Title: Danio rerio znf638 (Si:ch211-212k18.4)

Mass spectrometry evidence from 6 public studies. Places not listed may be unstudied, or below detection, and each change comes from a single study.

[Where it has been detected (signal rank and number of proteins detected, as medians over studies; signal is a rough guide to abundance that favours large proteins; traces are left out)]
sperm — rank 810 of 4700 (1 study)
larva — rank 1600 of 6000 (1 study)
PAC2 cells — rank 1700 of 6400 (1 study)
larval trunk — rank 2000 of 5700 (1 study)
embryo — rank 2200 of 3800 (1 study)
liver — rank 2900 of 5200 (1 study)